## Ribonuclease inhibitor (JEQ12_011425) in Ovis aries

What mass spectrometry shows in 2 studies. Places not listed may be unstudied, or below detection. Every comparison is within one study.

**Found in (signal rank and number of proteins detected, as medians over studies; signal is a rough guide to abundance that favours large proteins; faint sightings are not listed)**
liver  #650 of 4800 (1 study)

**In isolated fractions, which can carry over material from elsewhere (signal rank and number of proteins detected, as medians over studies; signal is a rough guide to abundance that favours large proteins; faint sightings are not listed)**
amniotic epithelial cells, culture medium  #360 of 2400 (1 study)
amniotic epithelial cells, microvesicle-depleted culture medium  #350 of 2100 (1 study)